# GNAI1 G protein subunit alpha i1 in Sus scrofa

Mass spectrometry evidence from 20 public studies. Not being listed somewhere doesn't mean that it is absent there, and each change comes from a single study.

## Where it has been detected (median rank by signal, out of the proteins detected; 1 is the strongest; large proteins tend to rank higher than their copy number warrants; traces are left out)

* caudate nucleus: no. 610 of 5100 (1 study)
* cerebral cortex: no. 920 of 4600 (1 study)
* anterior pituitary cells: no. 1100 of 6400 (1 study)
* cecum: no. 820 of 3500 (1 study)
* lung: no. 1100 of 4600 (1 study)
* proximal colon: no. 950 of 3500 (1 study)
* breast: no. 930 of 2200 (1 study)
* artery: no. 970 of 2100 (1 study)
* pituitary gland: no. 1700 of 6400 (1 study)
* distal colon: no. 1300 of 3200 (1 study)
* IPEC-J2 cells (Sus scrofa with Salmonella enterica): no. 1100 of 2100 (1 study)
* IPEC-J2 cells: no. 1100 of 2000 (1 study)
* pancreatic ductal organoids: no. 2300 of 8300 (1 study)
* lung: no. 2100 of 6100 (1 study)
* duodenum: no. 1600 of 3500 (1 study)
* stomach pylorus: no. 1500 of 3000 (1 study)
* longissimus dorsi muscle: no. 2200 of 5100 (1 study)
* pancreas: no. 2600 of 6500 (2 studies, 2500 to 2700)
* liver: no. 2800 of 5600 (1 study)
* right ventricle: no. 2700 of 5000 (1 study)
* kidney: no. 2300 of 3300 (1 study)
* heart left ventricle: no. 2400 of 3500 (1 study)
* left atrium: no. 3100 of 5200 (1 study)
* left ventricle: no. 3100 of 5000 (1 study)
* endometrium: no. 3500 of 5100 (1 study)
* right atrium: no. 3600 of 5200 (1 study)

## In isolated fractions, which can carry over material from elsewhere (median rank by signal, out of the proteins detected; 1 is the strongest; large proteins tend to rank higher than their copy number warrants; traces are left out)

* gastric parietal cells, tubulovesicles: no. 260 of 2400 (1 study)
* seminal plasma, extracellular vesicles: no. 240 of 1500 (2 studies, 220 to 270)
* gastric parietal cells, stimulation-associated vesicles: no. 320 of 2400 (1 study)

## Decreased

* 6 months vs 0 months old, large-body Lijiang pigs — longissimus dorsi muscle of large-body Lijiang pigs — 4.2x (n=3)
* 6 months vs 0 months old, small-body Lijiang pigs — longissimus dorsi muscle of small-body Lijiang pigs — 3x (n=3)